== α-Ketoglutarate supplementation and TCA cycle metabolites in mitochondrial fractions of glutamine-starved human H3K27M DIPG cells ==

Two patient-derived H3K27M diffuse intrinsic pontine glioma lines (DIPG-IV and DIPG-XVII) were kept in glutamine-free medium, with or without added α-ketoglutarate. The authors report that α-ketoglutarate rescues these cells from death caused by glutamine deprivation. α-Ketoglutarate is the point where glutamine carbon enters the TCA cycle, and it is also a cofactor for histone demethylases such as JMJD3. Metabolites were measured by GC-MS in a mitochondrial fraction.

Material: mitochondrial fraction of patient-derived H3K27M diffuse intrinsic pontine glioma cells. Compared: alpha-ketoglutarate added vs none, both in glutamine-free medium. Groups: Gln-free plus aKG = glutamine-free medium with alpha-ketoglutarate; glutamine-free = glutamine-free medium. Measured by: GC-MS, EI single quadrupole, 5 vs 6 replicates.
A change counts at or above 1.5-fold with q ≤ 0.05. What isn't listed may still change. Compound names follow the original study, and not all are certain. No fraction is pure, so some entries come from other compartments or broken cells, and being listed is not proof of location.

Of 10 compounds tested, 2 were higher and none lower in “Gln-free plus aKG” than in “glutamine-free”.

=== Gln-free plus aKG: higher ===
compound	factor
2-Oxoglutaric acid	2.7×
2-Hydroxyglutaric acid	2.5×

Supplementation raised 2-oxoglutarate (α-ketoglutarate) and 2-hydroxyglutarate to similar degrees. 2-Hydroxyglutarate can form from α-ketoglutarate through side reactions of lactate and malate dehydrogenases. The replicates come from only two cell lines.